## murC – UDP-N-acetylmuramate--L-alanine ligase, Helicobacter pylori

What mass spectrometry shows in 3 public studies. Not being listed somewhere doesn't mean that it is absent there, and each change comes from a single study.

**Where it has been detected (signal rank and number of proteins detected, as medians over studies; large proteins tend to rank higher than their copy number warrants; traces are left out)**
- cultured cells  rank 680 of 1100 (3 studies, 530 to 870)

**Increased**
- trypsin shaving vs no trypsin, 10 min, unfixed cells, in shaving supernatant of live Helicobacter pylori strain J99 cells: 1.5× (n=4)
- trypsin shaving vs no trypsin, 20 min, unfixed cells, in shaving supernatant of live Helicobacter pylori strain J99 cells: 2.8× (n=4)
- trypsin shaving vs no trypsin, 30 min, unfixed cells, in shaving supernatant of live Helicobacter pylori strain J99 cells: 3.2× (n=4)